RBMX2 (RNA binding motif protein X-linked 2), Chlorocebus sabaeus

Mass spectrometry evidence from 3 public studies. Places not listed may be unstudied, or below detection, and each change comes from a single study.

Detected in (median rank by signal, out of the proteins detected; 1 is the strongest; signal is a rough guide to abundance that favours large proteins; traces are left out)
* COS-7 cells  no. 3800 of 7900 (1 study)
* Vero E6 cells (Chlorocebus sabaeus with Severe acute respiratory syndrome coronavirus 2)  no. 3100 of 5200 (2 studies, 2600 to 3600)
* Vero E6 cells  no. 3100 of 5100 (2 studies, 2500 to 3700)